## Os06g0668200, Phosphoglycerate kinase, Oryza sativa

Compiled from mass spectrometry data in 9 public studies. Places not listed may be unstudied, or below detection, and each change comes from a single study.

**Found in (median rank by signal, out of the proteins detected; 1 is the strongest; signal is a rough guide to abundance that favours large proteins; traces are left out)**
seed [no. 58 of 6000 (1 study)]
leaf [no. 250 of 7500 (5 studies, 77 to 3100)]
cultured cells [no. 130 of 1900 (1 study)]
leaf (Oryza sativa with Schizotetranychus oryzae) [no. 84 of 510 (1 study)]
seedling [no. 580 of 4200 (1 study)]
shoot (Oryza sativa with Rhizoctonia solani) [no. 1800 of 4300 (1 study)]
shoot [no. 1900 of 4300 (1 study)]

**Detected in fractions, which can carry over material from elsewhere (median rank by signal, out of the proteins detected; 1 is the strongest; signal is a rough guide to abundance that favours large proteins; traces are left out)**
mature grain, starch granules [no. 120 of 1200 (1 study)]

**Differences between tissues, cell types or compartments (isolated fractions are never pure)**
seed vs leaf — Oryza sativa — 4.3-fold higher (n=3)